## TAF15 (TATA-box binding protein associated factor 15) in Chlorocebus sabaeus

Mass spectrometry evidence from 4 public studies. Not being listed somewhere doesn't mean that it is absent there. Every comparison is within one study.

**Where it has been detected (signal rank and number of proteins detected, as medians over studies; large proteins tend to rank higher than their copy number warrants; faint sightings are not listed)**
* COS-7 cells | #280 of 7900 (1 study)
* Vero E6 cells (Chlorocebus sabaeus with Severe acute respiratory syndrome coronavirus 2) | #980 of 4400 (3 studies, 260 to 1300)
* Vero E6 cells | #1300 of 5100 (2 studies, 250 to 2400)